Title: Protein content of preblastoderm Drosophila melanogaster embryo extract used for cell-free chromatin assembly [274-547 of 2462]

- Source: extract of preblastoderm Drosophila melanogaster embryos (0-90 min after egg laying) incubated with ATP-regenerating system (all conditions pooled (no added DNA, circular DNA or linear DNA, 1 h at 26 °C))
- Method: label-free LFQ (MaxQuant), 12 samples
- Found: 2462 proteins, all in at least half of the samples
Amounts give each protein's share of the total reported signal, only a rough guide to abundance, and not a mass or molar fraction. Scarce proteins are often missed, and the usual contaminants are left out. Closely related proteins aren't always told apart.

eIF4G1-PC: 0.072%; bur-PC: 0.071%; lwr-PD: 0.071%; CNBP (CCHC-type zinc finger nucleic acid binding protein): 0.071%; nudC (Nuclear migration protein nudC): 0.07%; AspRS-PC: 0.07%; polo (Serine/threonine-protein kinase polo): 0.07%; HisRS-PA: 0.069%; Eb1-PG: 0.068%; rhea-PF: 0.068%.
Mgtor (Nucleoprotein TPR): 0.068%; RnrS (Ribonucleoside-diphosphate reductase subunit M2): 0.068%; Rbpn-5-PA: 0.067%; AP-1-2beta-PA: 0.067%; eIF4B-PB: 0.067%; Klc (Kinesin light chain): 0.066%; Txl-PA: 0.066%; bic-PB: 0.066%; AOX3-PB: 0.065%; La (La protein homolog): 0.065%.
CG1236-PA: 0.064%; Prosbeta1-PA: 0.064%; RPA2-PB: 0.064%; Paics (Bifunctional phosphoribosylaminoimidazole carboxylase/phosphoribosylaminoimidazole succinocarboxamide synthetase): 0.064%; Dak1-PA: 0.064%; ras (Inosine-5'-monophosphate dehydrogenase): 0.064%; CG3226-PA: 0.063%; gammaCOP (Coatomer subunit gamma): 0.062%; pic (DNA damage-binding protein 1): 0.062%; Art4 (Probable histone-arginine methyltransferase CARMER): 0.062%.
VhaSFD (V-type proton ATPase subunit H): 0.061%; wrd-PN: 0.061%; CG5174-PA: 0.06%; Dhpr-PC: 0.06%; CG8209-PA: 0.06%; sta (Small ribosomal subunit protein uS2): 0.06%; Anp32a (Acidic leucine-rich nuclear phosphoprotein 32 family member A): 0.06%; CG3609-PC: 0.059%; Glys (Glycogen [starch] synthase): 0.059%; bel (ATP-dependent RNA helicase bel): 0.058%.
Rpn10 (26S proteasome non-ATPase regulatory subunit 4): 0.058%; RanBP3-PA: 0.058%; Glo1-PA: 0.058%, detected in 9 of 12; Dcr-1 (Endoribonuclease Dcr-1): 0.058%; Sec24CD-PB: 0.058%; CG6523-PA: 0.057%; Sps1 (Inactive selenide, water dikinase-like protein): 0.057%; CG3760 (Protein CDV3 homolog): 0.057%; Actn (Alpha-actinin, sarcomeric): 0.057%; Ubc4 (Ubiquitin-conjugating enzyme E2-22 kDa): 0.057%.
PolD1 (DNA polymerase delta catalytic subunit): 0.057%; CG9149-PA: 0.057%; Sgt-PB: 0.057%; rngo-PB: 0.056%; sds22-PA: 0.056%; pix (Protein Pixie): 0.056%; Paf-AHalpha (Platelet-activating factor acetylhydrolase IB subunit beta homolog): 0.056%; Prx6005-PA: 0.055%; CG4390-PA: 0.055%; Sms-PB: 0.055%.
Ctps (CTP synthase): 0.054%; spel1 (DNA mismatch repair protein spellchecker 1): 0.054%; Adss (Adenylosuccinate synthetase): 0.054%; Vinc (Vinculin): 0.054%; sqd (RNA-binding protein squid): 0.054%; CG11334 (Methylthioribose-1-phosphate isomerase): 0.053%; RpS27A (Ubiquitin-ribosomal protein eS31 fusion protein): 0.053%; sn (Protein singed): 0.053%; Pcd (Pterin-4-alpha-carbinolamine dehydratase): 0.052%; pAbp (Polyadenylate-binding protein): 0.052%.
PHGPx-PA: 0.052%; CG10237-PB: 0.052%; NAT1-PD: 0.052%; DNAlig1 (DNA ligase 1): 0.052%; Amun-PL: 0.052%; CG18815-PC: 0.051%; Fim-PA: 0.051%; eIF3m (Eukaryotic translation initiation factor 3 subunit M): 0.051%; CG1640-PG: 0.051%; CtBP (C-terminal-binding protein): 0.051%.
Rab1-PA: 0.05%; Mtap (S-methyl-5'-thioadenosine phosphorylase): 0.05%; eIF3k (Eukaryotic translation initiation factor 3 subunit K): 0.05%; dj-1beta (Protein dj-1beta): 0.05%; Lam (Lamin Dm0): 0.05%; eIF3a (Eukaryotic translation initiation factor 3 subunit A): 0.05%; CG9281-PD: 0.05%; AIMP2 (Probable aminoacyl tRNA synthase complex-interacting multifunctional protein 2): 0.05%; Nph-PB: 0.05%; Vha36-1 (V-type proton ATPase subunit D 1): 0.049%.
Nlp (Nucleoplasmin-like protein): 0.049%; eRF1 (Eukaryotic peptide chain release factor subunit 1): 0.049%; Nmt (Glycylpeptide N-tetradecanoyltransferase): 0.049%; coro-PG: 0.049%; CG18190-PB: 0.049%; Enoph (Enolase-phosphatase E1): 0.048%; CG1218 (Histone PARylation factor 1-like): 0.048%; pch2-PB: 0.048%; Hsc70-3 (Endoplasmic reticulum chaperone BiP): 0.048%; Dhx15 (ATP-dependent RNA helicase DHX15 homolog): 0.048%.
smid-PC: 0.048%; eIF5B-PF: 0.047%; His2Av (Histone H2A.v): 0.047%; EndoGI-PC: 0.047%; CG1416-PC: 0.047%; Prx5-PB: 0.047%; fit-PA: 0.047%; Uba5 (Ubiquitin-like modifier-activating enzyme 5): 0.046%; UK114 (RutC family protein UK114): 0.046%; eIF3b (Eukaryotic translation initiation factor 3 subunit B): 0.046%.
CG9436-PA: 0.045%; CG6028-PA: 0.045%; beta'COP (Coatomer subunit beta'): 0.045%; RpS3A (Small ribosomal subunit protein eS1): 0.045%; Rpi-PC: 0.045%; Msh6 (Probable DNA mismatch repair protein Msh6): 0.044%; tzn-PA: 0.044%; CG12321-PA: 0.044%; CG5721 (Armadillo repeat-containing protein 6 homolog): 0.044%; Arp1 (Actin-related protein 1): 0.044%.
rod-PA: 0.044%; Ssrp (FACT complex subunit Ssrp1): 0.044%; Hex-A-PA: 0.043%; eIF4E1 (Eukaryotic translation initiation factor 4E1): 0.043%; Pfdn2 (Probable prefoldin subunit 2): 0.043%; TrpRS-PB: 0.043%; alph-PC: 0.043%; CG2046-PA: 0.043%; vih (Ubiquitin-conjugating enzyme E2 C): 0.043%; Urod (Uroporphyrinogen decarboxylase): 0.042%.
cup (Protein cup): 0.042%; CLIP-190 (Restin homolog): 0.042%; betaCOP (Coatomer subunit beta): 0.042%; DhpD (Guanine deaminase): 0.042%; fmt-PC: 0.042%; RpS2 (Small ribosomal subunit protein uS5): 0.042%; Fkbp39 (39 kDa FK506-binding nuclear protein): 0.042%; CSN4 (COP9 signalosome complex subunit 4): 0.041%; Pp1-87B/Pp1-13C (Serine/threonine-protein phosphatase alpha-2 isoform): 0.041%; mub-PM: 0.041%.
Sec31-PA: 0.041%; Rack1 (Small ribosomal subunit protein RACK1): 0.041%; lds (Transcription termination factor 2): 0.041%; CG4199-PA: 0.04%; CG2091-PA: 0.04%; eIF3c (Eukaryotic translation initiation factor 3 subunit C): 0.04%; tud (Protein tudor): 0.04%; Past1-PB: 0.039%; CG9752-PA: 0.039%; CG8184-PG: 0.039%.
janA (Sex-regulated protein janus-A): 0.039%; eIF3f1 (Eukaryotic translation initiation factor 3 subunit F-1): 0.038%; RPA3-PB: 0.038%; RpL3 (Large ribosomal subunit protein uL3): 0.038%; NO66 (Bifunctional lysine-specific demethylase and histidyl-hydroxylase NO66): 0.038%; Npl4 (Nuclear protein localization protein 4 homolog): 0.038%; CG10254-PA: 0.038%; Nsun2 (tRNA (cytosine(34)-C(5))-methyltransferase): 0.038%; gammaTub37C (Tubulin gamma-2 chain): 0.038%; spag-PA: 0.037%.
His4 (Histone H4): 0.037%; CG6726-PC: 0.037%; Gss2-PH: 0.037%; Nplp2 (Neuropeptide-like 2): 0.037%; Vps4-PB: 0.037%; ACC-PA: 0.037%; Mms19 (MMS19 nucleotide excision repair protein): 0.037%; tral-PC: 0.037%; CSN3 (COP9 signalosome complex subunit 3): 0.037%; eIF5 (Eukaryotic translation initiation factor 5): 0.036%.
Sec23-PH: 0.036%; CG1890-PA: 0.036%; eIF3d1 (Eukaryotic translation initiation factor 3 subunit D-1): 0.036%; Sptr-PA: 0.036%; CG4968 (Ubiquitin thioesterase otubain-like): 0.036%; Elp5 (Elongator complex protein 5): 0.036%; RpS4 (Small ribosomal subunit protein eS4): 0.036%; AIMP1-PA: 0.035%; Arp3 (Actin-related protein 3): 0.035%; SMC2-PA: 0.035%.
Prp8-PA: 0.035%; eIF6 (Eukaryotic translation initiation factor 6): 0.035%; Klp3A-PB: 0.035%; RfC4 (Replication factor C subunit 2): 0.035%; Gpdh1 (Glycerol-3-phosphate dehydrogenase [NAD(+)], cytoplasmic): 0.035%; Elp6 (Elongator complex protein 6): 0.035%; Ctf4-PA: 0.034%; CG6195-PA: 0.034%; CG1532-PB: 0.034%; Hsp60A (Heat shock protein 60A): 0.034%.
GstE12-PD: 0.034%; cl-PC: 0.034%; RpS8 (Small ribosomal subunit protein eS8): 0.034%; Srp72-PA: 0.034%; asf1 (Histone chaperone asf1): 0.034%; CG8891 (Inosine triphosphate pyrophosphatase): 0.033%; Rpn13 (Proteasomal ubiquitin receptor ADRM1 homolog): 0.033%; TBCD-PA: 0.033%; APP-BP1 (Nedd8-activating enzyme E1 regulatory subunit): 0.033%; sle (Protein slender lobes): 0.033%.
Unr (RNA-binding protein Unr): 0.033%; CG9471-PB: 0.033%; CG9330-PA: 0.033%; puf (Ubiquitin carboxyl-terminal hydrolase puf): 0.033%; UbcE2M (Nedd8-conjugating enzyme UbcE2M): 0.032%; Yod1 (Ubiquitin thioesterase Otu1): 0.032%; DnaJ-1 (DnaJ protein homolog 1): 0.032%; Naa15-16-PB: 0.032%; Pfdn5 (Probable prefoldin subunit 5): 0.032%; AIMP3-PA: 0.032%.
und-PC: 0.031%; hoip (NHP2-like protein 1 homolog): 0.031%; SkpA-PI: 0.031%; CG8003-PB: 0.031%; Nop56-PA: 0.031%; PolA1 (DNA polymerase alpha catalytic subunit): 0.031%; Nup205 (Nuclear pore complex protein Nup205): 0.031%; Pp4-19C (Serine/threonine-protein phosphatase 4 catalytic subunit): 0.031%; CG10038 (FAM172 family protein homolog CG10038): 0.031%; Tnpo-PD: 0.031%.
DCTN2-p50 (Dynactin subunit 2): 0.03%; CG10527-PA: 0.03%; CG1703-PB: 0.03%; tacc-PA: 0.03%; HDAC1 (Histone deacetylase HDAC1): 0.03%; mgr (Prefoldin subunit 3): 0.03%; anon-35F/36A (NIF3-like protein 1): 0.03%; CG1943-PD: 0.03%; RpLP0 (Large ribosomal subunit protein uL10): 0.03%; deltaCOP-PB: 0.03%.
RpLP2 (Large ribosomal subunit protein P2): 0.03%; Rpe-PB: 0.029%; RpS7 (Small ribosomal subunit protein eS7): 0.029%; jar (Myosin heavy chain 95F): 0.029%; dod (Putative peptidyl-prolyl cis-trans isomerase dodo): 0.029%; CG2862-PB: 0.029%; RpL4 (Large ribosomal subunit protein uL4): 0.029%; BubR1-PA: 0.029%; CanB2 (Calcineurin subunit B type 2): 0.029%; AP-1mu-PA: 0.028%.
Ts (Thymidylate synthase): 0.028%; alien (COP9 signalosome complex subunit 2): 0.028%; CG4752-PA: 0.028%; DCTN1-p150 (Dynactin subunit 1): 0.028%; Prx2540-2-PA: 0.028%; CG30122-PD: 0.028%; Elp4 (Elongator complex protein 4): 0.028%; Mo25 (Protein Mo25): 0.028%; eIF1 (Eukaryotic translation initiation factor eIF1): 0.028%; Dlic-PD: 0.028%.
Nedd8 (Ubiquitin-like protein NEDD8): 0.028%; Lsd-2 (Lipid storage droplets surface-binding protein 2): 0.027%; CG2246-PM: 0.027%; CG2767-PA: 0.027%; cpa (F-actin-capping protein subunit alpha): 0.027%; RpS18 (Small ribosomal subunit protein uS13): 0.027%; Gnf1 (Replication factor C subunit 1): 0.027%; Nup50 (Nuclear pore complex protein Nup50): 0.027%; GstE1-PA: 0.027%; Pgls (Probable 6-phosphogluconolactonase): 0.027%.
cnn (Centrosomin): 0.027%; Lis-1 (Lissencephaly-1 homolog): 0.027%; Fer2LCH (Ferritin light chain): 0.026%; eIF2beta (Eukaryotic translation initiation factor 2 subunit 2): 0.026%; GstE11-PB: 0.026%; RpS6 (Small ribosomal subunit protein eS6): 0.026%; RpS14b-PB: 0.026%; rump-PA: 0.026%; RpS12 (Small ribosomal subunit protein eS12): 0.026%; Ufm1 (Ubiquitin-fold modifier 1): 0.026%.
RfC38-PB: 0.026%; trsn-PA: 0.026%; Etl1 (SWI/SNF-related matrix-associated actin-dependent regulator of chromatin subfamily A containing DEAD/H box 1 homolog): 0.026%; Ttd14 (TRPL translocation defect protein 14): 0.026%.